## WD repeat-containing protein 13 (Wdr13), Mus musculus

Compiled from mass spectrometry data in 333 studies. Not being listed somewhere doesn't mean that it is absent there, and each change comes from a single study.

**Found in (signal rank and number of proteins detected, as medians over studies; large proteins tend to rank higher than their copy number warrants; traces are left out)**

  thoracic aorta	no. 1000 of 7900 (1 study)
  late 2-cell embryo	no. 960 of 5200 (2 studies, 870 to 1000)
  late 1-cell embryo	no. 990 of 5200 (2 studies, 850 to 1100)
  MII oocytes	no. 1000 of 5200 (2 studies, 950 to 1000)
  hippocampal neurons	no. 1300 of 7300 (2 studies, 1200 to 1300)
  olfactory bulb	no. 940 of 3600 (3 studies, 900 to 1000)
  midbrain	no. 1100 of 5100 (1 study)
  peripheral nerve	no. 930 of 2900 (1 study)
  nucleus accumbens	no. 1100 of 3600 (2 studies, 830 to 1300)
  frontal cortex	no. 1300 of 5400 (2 studies, 1000 to 1600)
  dentate gyrus	no. 1200 of 3800 (2 studies, 950 to 1500)
  striatum	no. 1500 of 5400 (8 studies, middle half 1200 to 1800)
  thalamus	no. 1900 of 8800 (1 study)
  cerebral cortex	no. 1600 of 5600 (12 studies, middle half 1400 to 1800)
  Purkinje cells	no. 1100 of 2600 (1 study)
  type II pneumocytes	no. 900 of 1600 (1 study)
  hippocampal graft (Homo sapiens with Mus musculus)	no. 2000 of 7600 (1 study)
  forebrain excitatory neurons	no. 1600 of 4700 (1 study)
  hippocampus	no. 1600 of 4400 (38 studies, middle half 1300 to 1700)
  colon (Mus musculus with Citrobacter rodentium)	no. 1600 of 4700 (1 study)
  oocytes	no. 1400 of 3700 (3 studies, 1300 to 2400)
  subcutaneous adipose tissue	no. 2300 of 8700 (1 study)
  cortex	no. 1600 of 4200 (3 studies, 1500 to 2500)
  brain	no. 1700 of 5000 (43 studies, middle half 1400 to 2200)
  primary neurons	no. 2400 of 9200 (1 study)
  nucleus pulposus	no. 1600 of 4300 (1 study)
  prefrontal cortex	no. 1900 of 5600 (4 studies, 1700 to 2700)
  cerebellum	no. 2000 of 5700 (8 studies, middle half 1300 to 2200)
  cortical neurons (Mus musculus with West Nile virus)	no. 1800 of 4800 (1 study)
  glomeruli	no. 2600 of 9700 (1 study)
  visceral adipose tissue	no. 2500 of 8700 (1 study)
  corpus callosum	no. 2000 of 5100 (2 studies, 1300 to 2600)
  kidney glomerulus	no. 2600 of 8800 (1 study)
  liver sinusoidal endothelial cells	no. 2300 of 6500 (1 study)
  IMG microglial cells	no. 2500 of 7700 (2 studies, 1100 to 3900)
  cultured hippocampal neurons	no. 1900 of 4400 (1 study)
  RAW264.7 cells	no. 2100 of 4900 (1 study)
  muscle	no. 1800 of 3500 (1 study)
  hypothalamus	no. 2100 of 5000 (6 studies, 860 to 3400)
  intestinal crypts	no. 1900 of 4100 (1 study)
  glomerular endothelial cells	no. 2000 of 4000 (1 study)
  gonadal adipose tissue	no. 2500 of 6400 (1 study)
  motor cortex	no. 1400 of 2100 (1 study)
  hippocampal CA pyramidal cell layer	no. 2000 of 3800 (1 study)
  distal colon	no. 2500 of 6000 (1 study)
  podocytes	no. 2800 of 7400 (1 study)
  medial prefrontal cortex	no. 1600 of 2400 (1 study)
  glomerulus	no. 2700 of 6300 (3 studies, 2300 to 3600)
  mixed forebrain culture	no. 1900 of 3300 (1 study)
  oocytes and preimplantation embryos	no. 1700 of 2600 (1 study)
  proximal colon	no. 2600 of 5900 (1 study)
  forebrain	no. 2400 of 4700 (2 studies, 1200 to 3600)
  full-grown oocytes	no. 2100 of 3800 (2 studies, 1800 to 2500)
  brain endothelial cells	no. 2800 of 6400 (2 studies, 2200 to 3400)
  cortical neurons	no. 2600 of 5500 (7 studies, 1900 to 3100)
  retina	no. 2400 of 4800 (7 studies, 1900 to 2900)
  spinal cord	no. 2600 of 5400 (2 studies, 2000 to 3100)
  lung	no. 2800 of 6300 (13 studies, middle half 2500 to 3500)
  neural retina	no. 2800 of 6200 (2 studies, 2600 to 3000)
  dentate gyrus granule cell layer	no. 2200 of 3700 (1 study)
  kidney	no. 2700 of 5800 (18 studies, middle half 2100 to 3300)
  adipose tissue	no. 2900 of 6500 (1 study)
  ventral tegmental area	no. 2100 of 3200 (1 study)
  peritoneal macrophages	no. 3000 of 6800 (1 study)
  brainstem	no. 2600 of 5000 (2 studies, 2100 to 3100)
  pancreas	no. 3200 of 7400 (2 studies, 2300 to 4100)
  sperm	no. 2500 of 4600 (2 studies, 2300 to 2700)
  stomach	no. 3300 of 7700 (3 studies, 3300 to 4400)
  cortical cultures (Mus musculus with Human alphaherpesvirus 1)	no. 2400 of 4100 (1 study)
  testis	no. 3100 of 6600 (6 studies, 2300 to 4700)
  right atrium	no. 2800 of 5500 (2 studies, 2700 to 3000)
  aorta	no. 2600 of 4600 (2 studies, 1900 to 3300)
  AML12 cells	no. 2900 of 5800 (2 studies, 2700 to 3100)
  primary myoblasts	no. 3000 of 6000 (1 study)
  subcutaneous white adipose tissue	no. 3000 of 6100 (3 studies, 2400 to 4200)
  ileum	no. 3100 of 6100 (1 study)
  Paneth cells (Mus musculus with Salmonella enterica)	no. 2700 of 4600 (1 study)
  left atrium	no. 2900 of 5300 (2 studies, 2700 to 3100)
  astrocytes	no. 3300 of 6800 (2 studies, 2700 to 3900)
  microglia	no. 3400 of 7000 (5 studies, 3000 to 4800)
  right ventricle	no. 2900 of 4900 (2 studies, 2600 to 3100)
  sciatic nerve	no. 3300 of 6400 (5 studies, 940 to 4000)
  inhibitory forebrain neurons	no. 2500 of 3800 (1 study)
  cultured microglia	no. 3500 of 7000 (1 study)
  heart	no. 3100 of 5400 (8 studies, middle half 2400 to 3500)
  cortical cultures	no. 2700 of 4200 (1 study)
  pancreatic islets	no. 3800 of 8400 (3 studies, 3800 to 4000)
  large intestine	no. 3600 of 7300 (1 study)
  epididymal white adipose tissue	no. 3100 of 5500 (4 studies, 2700 to 3300)
  brown adipose tissue	no. 3500 of 7000 (2 studies, 3400 to 3600)
  liver endothelial cells	no. 2700 of 4100 (1 study)
  C2C12 myotubes	no. 3100 of 5400 (2 studies, 1900 to 4400)
  dorsal root ganglion	no. 3800 of 7900 (3 studies, 2300 to 3900)
  colon	no. 3000 of 4800 (5 studies, 2200 to 6600)
  Paneth cells	no. 2900 of 4600 (1 study)
  MH22a cells	no. 3400 of 6300 (1 study)
  cortico-hippocampal neurons	no. 2700 of 4000 (1 study)
  embryonic cerebral cortex	no. 3400 of 6200 (2 studies, 3200 to 3700)
  lung tumor	no. 3200 of 5500 (1 study)
  muscle stem cells	no. 3600 of 6900 (1 study)
  paw skin	no. 3600 of 6900 (2 studies, 3200 to 4100)
  splenic red pulp macrophages	no. 3600 of 6400 (1 study)
  spleen	no. 4200 of 8300 (3 studies, 4100 to 5000)
  kidney tubules	no. 3600 of 6100 (2 studies, 3300 to 3900)
  left ventricle	no. 3200 of 4900 (3 studies, 2600 to 3700)
  liver	no. 3500 of 5800 (34 studies, middle half 3000 to 3800)
  NIH-3T3 cells	no. 3500 of 5700 (1 study)
  pericytes	no. 3300 of 5000 (1 study)
  heart left ventricle	no. 3300 of 5100 (2 studies, 3100 to 3500)
  spinal cord stem cell cultures	no. 3300 of 4900 (1 study)
  BV-2 cells	no. 4100 of 7100 (2 studies, 3300 to 4900)
  cancer-associated fibroblasts	no. 3600 of 5500 (1 study)
  round spermatids	no. 3500 of 5200 (1 study)
  gonadal white adipocytes	no. 4400 of 7600 (1 study)
  neuroblastoma tumor	no. 4600 of 8200 (2 studies, 4200 to 4900)
  bone marrow-derived macrophages	no. 4000 of 6200 (3 studies, 2300 to 4600)
  mini-oocytes	no. 4000 of 6000 (1 study)
  tenocytes	no. 4200 of 6200 (1 study)
  cardiac outflow tract	no. 4200 of 6200 (1 study)
  C2C12 cells	no. 4500 of 7200 (1 study)
  embryonic fibroblasts	no. 4800 of 8000 (6 studies, 2900 to 5300)
  cortical astrocytes	no. 4400 of 6500 (1 study)
  Th2 cells	no. 4600 of 7100 (1 study)
  intestinal epithelial cells	no. 4700 of 7300 (1 study)
  colon epithelial cells	no. 4700 of 7300 (2 studies, 4100 to 5300)
  fibroblasts	no. 4900 of 7900 (1 study)
  ovary	no. 4900 of 7900 (1 study)
  spermatogonia	no. 4800 of 7300 (1 study)
  thymus	no. 5100 of 8000 (1 study)
  Hepa 1-6 cells	no. 5100 of 7800 (1 study)
  embryo head	no. 5200 of 7400 (1 study)
  intestine	no. 5500 of 8000 (1 study)
  spinal cord macrophages	no. 5800 of 8400 (1 study)

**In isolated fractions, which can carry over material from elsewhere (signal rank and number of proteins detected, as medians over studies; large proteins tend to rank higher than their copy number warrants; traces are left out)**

  striatum, synaptic mitochondria	no. 150 of 1000 (1 study)
  hippocampus, synaptosomes	no. 1300 of 6600 (2 studies, 620 to 2000)
  hippocampus, cytosol	no. 1400 of 7800 (1 study)
  brain endothelial cells, extracellular vesicles	no. 1200 of 4900 (1 study)
  brain, synaptoneurosomes	no. 1200 of 4300 (1 study)
  cerebral cortex, cytosol	no. 1700 of 8200 (1 study)
  cerebral cortex, synaptoneurosomes	no. 1800 of 8600 (1 study)
  brain microvessels, microvascular fragments	no. 2000 of 9100 (1 study)
  cerebral cortex, synaptosomes	no. 1900 of 8100 (1 study)
  kidney, nuclear extract	no. 2100 of 7200 (1 study)

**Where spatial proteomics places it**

  cytoplasm (UniProt gives nucleus)	liver

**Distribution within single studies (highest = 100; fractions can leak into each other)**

  glomerular endothelial cells 100, podocytes 55, mesangial cells 31
  late 2-cell embryo 100, 4-cell embryo 96, late 1-cell embryo 95, morula 90, down to blastocyst 44
  microglia 100, cultured microglia 94, BV-2 cells 38
  brain 100, kidney 52, liver 46
  brain 100, gonadal adipose tissue 44, lung 40, subcutaneous white adipose tissue 33, down to small intestine 21
  dorsal spinal cord 100, dorsal root ganglion 57, sciatic nerve 49, paw skin 45

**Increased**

  MYCi361 vs untreated, both activated [primary B cells from mouse lymph nodes]: 4.7-fold (n=3)
  FOXK1 overexpression vs empty vector, both activated with CD3/CD28 for 48 h [primary CD4+ T cells from mice transduced with a Foxk1 vector vs primary CD4+ T cells from mice transduced with an empty vector]: 1.9-fold (n=4)
  DSS colitis day 80 vs healthy [decellularized extracellular matrix of colon from mice]: 1.6-fold (n=5)
  Elp3 knockout vs control, both DMSO [mouse EPP2 pancreatic cancer cells with doxycycline-induced Cas9]: 1.6-fold (n=5)
  Ctu1 knockout vs control, both with 50 nM rapamycin [mouse EPP2 pancreatic cancer cells with doxycycline-induced Cas9]: 1.6-fold (n=5)
  Elp3 knockout vs control, both with 50 nM rapamycin [mouse EPP2 pancreatic cancer cells with doxycycline-induced Cas9]: 1.8-fold (n=5)
  4 weeks vs 1 week of age [kidney of C57BL/6J mice]: 1.5-fold (n=10)
  Neisseria OMVs (50 µg/mL, 24 h) vs PBS [mouse macrophages in culture]: 1.7-fold (n=3)
  E15.5 vs E14 [neocortex lysate of CD-1 mice]: 2.4-fold (n=3)
  round spermatids vs late diplotene spermatocytes [sorted male germ cells from mouse testis]: 6.1-fold (n=3)

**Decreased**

  activated vs naive [primary B cells from mouse lymph nodes]: 15-fold (n=3)
  LPS and IL-4 (24 h) vs naive [CD19+ B cells sorted from lymph nodes of adult C57BL/6 mice]: 6.2-fold (n=3)
  anti-CD40 + IL-4 (40 h) vs naive [B cells purified from lymph nodes of adult C57BL/6 mice]: 3.8-fold (n=3)
  anti-IgM (40 h) vs naive [B cells purified from lymph nodes of adult C57BL/6 mice]: 6-fold (n=3)
  anti-IgM + anti-CD40 + IL-4 (40 h) vs naive [B cells purified from lymph nodes of adult C57BL/6 mice]: 4.3-fold (n=3)
  anti-IgM + IL-4 (40 h) vs naive [B cells purified from lymph nodes of adult C57BL/6 mice]: 2.6-fold (n=3)
  Compound 27 Elovl1 inhibitor (7 days) vs vehicle [membrane fraction of bone marrow cells from INR leukemic mice co-cultured with bone marrow endothelial cells]: 1.6-fold (n=3)
  CD3/CD28 stimulation for 48 h vs not stimulated, Foxk1 knockout [CD8+ T cells from wild-type mice]: 2.5-fold (n=4)
  CYLD-deficient vs wild-type, day 4 of reprogramming [mouse embryonic fibroblasts and early iPSC colonies during reprogramming with Yamanaka factors]: 2-fold (n=3)
  Pam3CSK4 priming then transfected Kdo2-lipid A vs untreated [immortalized bone-marrow-derived macrophages from mice]: quantified only in Untreated (n=3)
  wild-type Citrobacter rodentium infection vs uninfected [intestinal epithelial cells isolated from the colon of mice]: 1.3-fold (n=2)
  osmotic stress (sucrose 450 mosm/L, 24 h) vs control medium, both mock transfected [mouse embryonic fibroblast (MEF) cells]: 2.4-fold (n=5)
  Pkp2 conditional knockout vs control [right ventricle of mice]: 1.3-fold (n=5)
  Mov10l1 conditional knockout vs littermate control [testes of adult mice]: 11-fold (n=5)

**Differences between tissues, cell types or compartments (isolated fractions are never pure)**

  brain capillary fraction vs whole brain lysate [Mus musculus]: 2.6-fold lower (n=4)
  isolated brain endothelial cells vs full brain tissue [Mus musculus]: 2.2-fold lower (n=4)
  dorsal spinal cord vs dorsal root ganglia [Mus musculus]: 1.8-fold higher (n=6)
  kidney vs brain [Mus musculus]: 2-fold lower (n=2)
  kidney vs liver, ZT7 [Mus musculus nuclear extract]: 1.5-fold higher (n=3)
  kidney vs liver, ZT10 [Mus musculus nuclear extract]: 1.6-fold higher (n=3)
  liver vs brain [Mus musculus]: 1.4-fold lower (n=2)
  liver vs brain [Mus musculus]: 2.2-fold lower (n=2)
  lung vs liver, ZT7 [Mus musculus nuclear extract]: 1.6-fold higher (n=3)
  mesangial cells vs endothelial cells [Mus musculus]: 2.9-fold lower (n=5)
  nucleus vs cytosol [mouse neural stem cells]: 3-fold lower (n=4)
  podocytes vs endothelial cells [Mus musculus]: 1.8-fold lower (n=5)

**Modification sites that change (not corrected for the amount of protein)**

  S70 phosphorylation (Q91V09): 450 mOsm/l medium vs 350 mOsm/l control, both at 37 °C [quiescent primary lung fibroblasts from mice, grown to confluence in culture]: 1.5-fold lower (n=2)
  S70 phosphorylation (Q91V09): 32 °C vs 37 °C, both in 350 mOsm/l medium [quiescent primary lung fibroblasts from mice, grown to confluence in culture]: 1.5-fold lower (n=2)
  S70 and/or S74 phosphorylation (Q91V09): ruxolitinib and EPO vs EPO alone, wild-type JAK2 [mouse Ba/F3 pro-B cells expressing JAK2]: 1.8-fold higher (n=4)
  S70 and/or S74 phosphorylation (Q91V09): Ybx1 shRNA knockdown vs non-targeting shRNA [mouse Ba/F3 pro-B cells expressing JAK2 V617F]: 1.9-fold higher (n=4)
  S79 phosphorylation (Q91V09): TrkC D240A;D242A knock-in vs wild type [cortex of 4-6 week-old mice]: 1.4-fold higher (n=4)
  S79 phosphorylation (Q91V09): HBSS starvation (1 h) vs fed DMEM, in ULK1-re-expressing cells [ULK1/ULK2 double knockout mouse embryonic fibroblasts]: 2.2-fold higher (n=5)
  S79 and/or S81 phosphorylation (Q91V09): JAK2 V617F vs wild-type JAK2, both untreated [mouse Ba/F3 pro-B cells expressing JAK2]: quantified only in WT untreated (n=4)
  S79 and/or S81 phosphorylation (Q91V09): EPO vs untreated, wild-type JAK2 [mouse Ba/F3 pro-B cells expressing JAK2]: quantified only in WT untreated (n=4)